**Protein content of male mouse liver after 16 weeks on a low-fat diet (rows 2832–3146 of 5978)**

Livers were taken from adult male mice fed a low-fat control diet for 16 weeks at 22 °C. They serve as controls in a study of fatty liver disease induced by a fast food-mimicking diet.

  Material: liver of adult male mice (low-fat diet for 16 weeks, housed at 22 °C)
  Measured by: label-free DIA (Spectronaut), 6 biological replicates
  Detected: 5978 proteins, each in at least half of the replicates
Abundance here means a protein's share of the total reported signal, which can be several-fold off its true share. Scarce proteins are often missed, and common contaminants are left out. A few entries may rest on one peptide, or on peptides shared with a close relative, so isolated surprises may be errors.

  Mrpl1: 14 ppm
  Pik3ap1: 14 ppm
  Gpx3: 14 ppm
  Stx5: 14 ppm
  Parp1: 14 ppm
  Prxl2b: 14 ppm
  Dap3: 14 ppm
  Shfl: 14 ppm
  Mrm3: 14 ppm, found in 5 of 6
  Xpo7: 14 ppm
  Commd2: 14 ppm
  Slc16a7: 14 ppm
  Snx6: 14 ppm
  Kiaa1671: 14 ppm
  Nagk: 14 ppm
  Snca: 14 ppm
  Eif1b: 14 ppm
  Cd2ap: 14 ppm
  Trnt1: 14 ppm
  Lsr: 14 ppm
  Vac14: 14 ppm
  Rdh14: 14 ppm
  Fcer1g: 14 ppm
  Ubap2l: 14 ppm
  Odr4: 14 ppm
  Zbtb8os: 14 ppm
  P2rx4: 14 ppm
  Mrpl10: 14 ppm
  Oasl1: 14 ppm
  Akt1s1: 14 ppm
  Clptm1: 14 ppm
  Nudt4: 14 ppm
  Mrps24: 14 ppm
  Taok3: 14 ppm
  Prkag1: 14 ppm
  Crocc: 14 ppm, found in 5 of 6
  Nid2: 14 ppm
  Tgoln1: 14 ppm
  Snta1: 14 ppm
  Fkbp15: 14 ppm
  Phkb: 14 ppm
  Miga2: 13 ppm
  Chkb: 13 ppm
  Araf: 13 ppm
  Aarsd1: 13 ppm
  Dpt: 13 ppm
  Tbc1d15: 13 ppm
  Mmab: 13 ppm
  Faf1: 13 ppm
  Ppp5c: 13 ppm
  Lims1: 13 ppm
  Plscr1: 13 ppm
  Nubpl: 13 ppm
  Uba3: 13 ppm
  Utp15: 13 ppm
  Wdr11: 13 ppm
  Ado: 13 ppm
  Ddx3y: 13 ppm
  Diaph1: 13 ppm
  Gnai3: 13 ppm
  Pla2g12b: 13 ppm
  Parl: 13 ppm
  Nars2: 13 ppm
  Stxbp3: 13 ppm
  Stx4: 13 ppm
  Colec12: 13 ppm
  Uchl5: 13 ppm
  Cutc: 13 ppm
  Gnai2: 13 ppm
  Paip1: 13 ppm
  Zfpl1: 13 ppm
  Ppp3ca: 13 ppm
  Rras: 13 ppm
  Rbm17: 13 ppm
  Ssu72: 13 ppm
  Acacb: 13 ppm
  Cdc34: 13 ppm
  Map3k4: 13 ppm, found in 5 of 6
  Alas1: 13 ppm
  Coa6: 13 ppm
  Mcu: 13 ppm
  Ptpn1: 13 ppm
  Son: 13 ppm
  Abhd12: 13 ppm
  Rab32: 13 ppm
  Cradd: 13 ppm, found in 5 of 6
  Mob2: 13 ppm
  Rab4a: 13 ppm
  Mpv17: 13 ppm
  Mrps22: 13 ppm
  Mrgbp: 13 ppm
  Mrps11: 13 ppm
  Serpina3n: 13 ppm
  Ppp2r5a: 13 ppm
  Pin1: 13 ppm
  Qki: 13 ppm
  Anxa3: 13 ppm
  Abhd16a: 13 ppm
  Trabd: 13 ppm
  Reep3: 13 ppm
  Lamtor2: 13 ppm
  Ttyh2: 13 ppm
  Pxn: 13 ppm
  Enpp1: 13 ppm
  Larp4b: 13 ppm
  Ormdl2: 13 ppm
  Cul4b: 13 ppm
  Itga5: 13 ppm
  Tlcd4: 13 ppm
  Bcl2l1: 13 ppm
  Marcks: 13 ppm
  Ggact: 13 ppm
  Man2b2: 13 ppm
  Parp3: 13 ppm
  Mrpl2: 13 ppm
  Puf60: 13 ppm
  Eif2b5: 13 ppm
  Emc3: 13 ppm
  Fbxw11: 13 ppm
  Eif4g3: 13 ppm
  Dhx36: 13 ppm
  Tmem177: 13 ppm
  Pigk: 13 ppm
  Rpp25l: 13 ppm
  B3gnt6: 13 ppm
  Ubqln2: 13 ppm
  Glmp: 13 ppm
  Usp47: 13 ppm
  Chordc1: 13 ppm
  Etfrf1: 13 ppm
  Coq5: 13 ppm
  Farp2: 13 ppm
  Bax: 13 ppm
  Ipo5: 13 ppm
  Mrpl17: 13 ppm
  Dcun1d1: 12 ppm
  Surf1: 12 ppm
  Inhca: 12 ppm
  Kpna1: 12 ppm
  Hpn: 12 ppm
  Pcmtd1: 12 ppm
  Ddah2: 12 ppm
  Letmd1: 12 ppm
  F12: 12 ppm
  Rars2: 12 ppm
  Sphk2: 12 ppm
  Yipf4: 12 ppm
  Fcho2: 12 ppm
  Lias: 12 ppm
  Psmf1: 12 ppm
  Mfn1: 12 ppm
  Commd3: 12 ppm
  Ceacam2: 12 ppm
  Grsf1: 12 ppm
  Cacfd1: 12 ppm
  Wipi2: 12 ppm
  Rufy1: 12 ppm
  Tars2: 12 ppm
  Mrpl55: 12 ppm
  Tm9sf1: 12 ppm
  C1qb: 12 ppm
  Acin1: 12 ppm
  S100a10: 12 ppm
  Mrps10: 12 ppm
  Ifi204: 12 ppm
  Fam234a: 12 ppm
  Ero1a: 12 ppm
  Ciapin1: 12 ppm
  Pgam5: 12 ppm
  Mrpl54: 12 ppm
  Tspan4: 12 ppm
  Ampd2: 12 ppm
  Kcmf1: 12 ppm
  Lamtor5: 12 ppm
  Fads6: 12 ppm
  Madd: 12 ppm, found in 4 of 6
  Mtor: 12 ppm
  Cpne1: 12 ppm
  Proz: 12 ppm
  Abhd6: 12 ppm
  Cfdp1: 12 ppm
  Sult1c2: 12 ppm
  Lgals3: 12 ppm
  Cd9: 12 ppm
  Creb1: 12 ppm
  Srsf10: 12 ppm
  Thumpd1: 12 ppm
  Manba: 12 ppm
  Clec4g: 12 ppm
  Bcs1l: 12 ppm
  Wdr82: 12 ppm
  Hmox1: 12 ppm
  Nck1: 12 ppm
  Sirt3: 12 ppm
  Mocos: 12 ppm
  Lrrc40: 12 ppm
  Csrp3: 12 ppm
  Nfic: 12 ppm
  Slmap: 12 ppm
  Cox7a2l: 12 ppm
  Agk: 12 ppm
  Bpnt2: 12 ppm
  Sae1: 12 ppm
  Pfkl: 12 ppm
  Clcc1: 12 ppm
  Acbd3: 12 ppm
  Supt16h: 12 ppm
  Sf3b4: 12 ppm
  Pde12: 12 ppm
  Ube2r2: 12 ppm
  Kdsr: 12 ppm
  Ehd4: 12 ppm
  Ddx17: 12 ppm
  Mtss1: 12 ppm
  Trappc1: 12 ppm
  Phospho1: 12 ppm
  Bloc1s4: 12 ppm
  Rab35: 12 ppm
  Arfgap1: 12 ppm
  Zranb2: 12 ppm
  Uvrag: 12 ppm
  Cyp2j6: 12 ppm
  Polr2i: 12 ppm
  Ehd2: 12 ppm
  Cask: 12 ppm
  Arhgef10l: 12 ppm
  Psph: 12 ppm
  Rnaset2a/Rnaset2b: 12 ppm
  Prpf6: 12 ppm
  Timm22: 11 ppm
  Irak4: 11 ppm
  Pea15: 11 ppm
  Chtop: 11 ppm
  Cmtm4: 11 ppm
  Ggct: 11 ppm
  Zmynd11: 11 ppm
  Selenop: 11 ppm
  Hcfc1: 11 ppm
  Slc25a32: 11 ppm
  Krt19: 11 ppm
  Cul5: 11 ppm
  Get4: 11 ppm
  Tbc1d2b: 11 ppm
  Siae: 11 ppm
  Pex7: 11 ppm
  Pf4: 11 ppm
  Marcksl1: 11 ppm
  Mdp1: 11 ppm
  Nid1: 11 ppm
  Vti1b: 11 ppm
  Fdx2: 11 ppm
  Rraga: 11 ppm
  Nmi: 11 ppm
  Myo18a: 11 ppm
  Nup35: 11 ppm
  Ubtf: 11 ppm
  Tmem160: 11 ppm
  Crp: 11 ppm
  Hmgb3: 11 ppm
  Tmem38b: 11 ppm
  Casp7: 11 ppm
  Lzic: 11 ppm
  Mob1a: 11 ppm
  Sppl2a: 11 ppm
  Sqstm1: 11 ppm
  Man2c1: 11 ppm
  Insr: 11 ppm
  Bloc1s2: 11 ppm, found in 5 of 6
  Mug2: 11 ppm
  P01750, Ig heavy chain V region 102: 11 ppm
  Pdlim7: 11 ppm
  Abcd1: 11 ppm
  Stx17: 11 ppm
  Ogn: 11 ppm
  Shtn1: 11 ppm
  Rangap1: 11 ppm
  Tpr: 11 ppm
  Tmem126b: 11 ppm
  Hfe: 11 ppm
  Slc30a7: 11 ppm
  Exd2: 11 ppm, found in 5 of 6
  Ergic2: 11 ppm
  Tusc3: 11 ppm, found in 3 of 6
  Zmat2: 11 ppm
  Atp6v0a1: 11 ppm
  Mrpl27: 11 ppm
  Dsg2: 11 ppm
  Gorasp1: 11 ppm
  Kat6b: 11 ppm, found in 5 of 6
  Ppil2: 11 ppm
  Mob4: 11 ppm
  Lrrfip2: 11 ppm
  Git2: 11 ppm
  P01878, Ig alpha chain C region: 11 ppm
  Ttll12: 11 ppm
  Spryd7: 11 ppm
  Stmn2: 11 ppm
  Mcat: 11 ppm
  Snx4: 11 ppm
  Fam98a: 11 ppm
  Lsm14a: 11 ppm
  Bri3bp: 11 ppm
  Abcf3: 11 ppm
  Tango2: 11 ppm
  Gabarapl2: 11 ppm
  Pelo: 11 ppm
  Tmem43: 11 ppm
  Prpf31: 11 ppm
  Ddx42: 11 ppm
  Rock1: 11 ppm
  Mrpl19: 11 ppm
  Chac2: 11 ppm
  Cab39l: 11 ppm
  Mrpl33: 11 ppm
  Eps15: 11 ppm